Sorbose reductase sou1 (sou1) in Schizosaccharomyces pombe

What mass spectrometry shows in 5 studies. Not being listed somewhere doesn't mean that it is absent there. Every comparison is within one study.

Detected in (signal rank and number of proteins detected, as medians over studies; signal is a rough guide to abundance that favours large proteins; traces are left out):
cultured cells | #390 of 2400 (3 studies, 260 to 520)

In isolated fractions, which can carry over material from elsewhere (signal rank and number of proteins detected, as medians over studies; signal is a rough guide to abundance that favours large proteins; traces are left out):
cultured cells, culture medium | #450 of 2800 (1 study)

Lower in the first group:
thiamine (6 h, slp1 repression) vs 0 h [fission yeast p41-nmt1:slp1 cells grown in EMM]: 1.6x (n=4)
phosphate-free medium for 8 h vs before starvation [Schizosaccharomyces pombe whole-cell lysates]: 2.8x
phosphate-free medium for 12 h vs before starvation [Schizosaccharomyces pombe whole-cell lysates]: 3.4x
phosphate-free medium for 24 h vs before starvation [Schizosaccharomyces pombe whole-cell lysates]: 4.3x